== ZMO0994 Late embryogenesis abundant protein in Zymomonas mobilis ==

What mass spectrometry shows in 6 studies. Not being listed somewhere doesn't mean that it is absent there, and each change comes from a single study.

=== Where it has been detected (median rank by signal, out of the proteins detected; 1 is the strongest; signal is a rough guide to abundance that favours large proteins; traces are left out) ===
- cultured cells; #190 of 1500 (6 studies, 69 to 310)

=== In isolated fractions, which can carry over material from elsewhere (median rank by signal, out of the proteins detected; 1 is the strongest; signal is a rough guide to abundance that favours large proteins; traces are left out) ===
- cultured cells, culture medium; #25 of 1200 (1 study)

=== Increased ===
- Zymomonas mobilis ZM4 cultures in minimal glucose medium | oxygen exposure for 30 min vs anaerobic time zero | 1.5-fold (n=3)
- Zymomonas mobilis ZM4 cells grown in rich medium with glucose | aerobic vs anaerobic growth, rich medium, growth phase | 1.9-fold (n=3)
- Zymomonas mobilis ZM4 cells grown in rich medium with glucose | aerobic vs anaerobic growth, rich medium, stationary phase | 2.6-fold (n=3)
- anaerobic minimal-medium cultures of Zymomonas mobilis ZM4 grown on glucose | 6 h vs first sample during ammonium-limited shift to N2 fixation | 2.1-fold (n=3)

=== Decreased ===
- extracellular fraction (culture supernatant) of Zymomonas mobilis ZM4 expressing Caulobacter crescentus glycosyl hydrolase GH3 | sucrose-adapted growth vs glucose growth | 1.5-fold (n=3)
- Zymomonas mobilis ZM4 cultures grown anaerobically | 25% hydrolysate vs minimal medium | 1.7-fold (n=3)
- Zymomonas mobilis ZM4 cultures grown anaerobically | 50% hydrolysate vs minimal medium | 1.7-fold (n=3)